Title: CDC37 – Hsp90 co-chaperone Cdc37 in Sus scrofa

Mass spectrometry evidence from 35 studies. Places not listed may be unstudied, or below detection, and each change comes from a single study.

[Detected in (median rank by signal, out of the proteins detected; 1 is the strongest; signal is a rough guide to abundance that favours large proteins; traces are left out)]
- endometrium — rank 160 of 5100 (1 study)
- longissimus dorsi muscle — rank 480 of 5100 (1 study)
- pancreatic ductal organoids — rank 620 of 8300 (1 study)
- breast — rank 340 of 2200 (1 study)
- lung — rank 510 of 4600 (1 study)
- peripheral blood mononuclear cells — rank 420 of 2800 (1 study)
- jejunum — rank 490 of 3500 (1 study)
- pituitary gland — rank 680 of 6400 (1 study)
- left ventricle — rank 620 of 5000 (1 study)
- duodenum — rank 540 of 3500 (1 study)
- lung — rank 600 of 4200 (2 studies, 510 to 700)
- heart — rank 340 of 1400 (1 study)
- airway leukocytes — rank 460 of 2400 (1 study)
- cerebral cortex — rank 650 of 4600 (1 study)
- right ventricle — rank 690 of 5000 (1 study)
- IPEC-J2 cells — rank 440 of 2000 (1 study)
- IPEC-J2 cells (Sus scrofa with Salmonella enterica) — rank 450 of 2100 (1 study)
- caudate nucleus — rank 750 of 5100 (1 study)
- fermented sausage (Sus scrofa with Lactococcus lactis) — rank 470 of 1900 (1 study)
- pancreas — rank 870 of 6500 (2 studies, 820 to 920)
- right atrium — rank 780 of 5200 (1 study)
- left atrium — rank 790 of 5200 (1 study)
- lung lower lobe — rank 620 of 3200 (1 study)
- lung upper lobe — rank 630 of 2900 (1 study)
- skeletal muscle — rank 670 of 3000 (1 study)
- stomach pylorus — rank 680 of 3000 (1 study)
- jejunum (Sus scrofa domesticus with Porcine epidemic diarrhea virus) — rank 460 of 1300 (1 study)
- anterior pituitary cells — rank 1100 of 6400 (1 study)
- heart left ventricle — rank 650 of 2400 (2 studies, 650 to 660)
- small intestine submucosa — rank 480 of 1300 (1 study)
- liver — rank 850 of 3700 (2 studies, 680 to 1000)
- jejunum — rank 570 of 1300 (1 study)
- vocal fold — rank 680 of 1600 (1 study)
- kidney — rank 1100 of 3300 (1 study)
- granulosa cells — rank 1200 of 3700 (2 studies, 270 to 2000)
- sperm — rank 820 of 1700 (1 study)
- proximal colon — rank 1200 of 3500 (1 study)
- stomach fundus — rank 1000 of 2400 (1 study)
- sperm — rank 810 of 1500 (2 studies, 750 to 880)
- artery — rank 1000 of 2100 (1 study)
- oocytes — rank 990 of 1700 (1 study)
- distal colon — rank 1400 of 3200 (1 study)
- heart — rank 1300 of 2400 (1 study)
- ileum — rank 2100 of 3300 (1 study)
- cecum — rank 2300 of 3500 (1 study)

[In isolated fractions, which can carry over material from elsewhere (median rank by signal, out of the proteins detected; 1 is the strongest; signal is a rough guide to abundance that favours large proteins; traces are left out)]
- kidney, cytosol — rank 220 of 1600 (1 study)
- breast, decellularized extracellular matrix — rank 200 of 1300 (1 study)
- liver, cytosol — rank 340 of 1300 (1 study)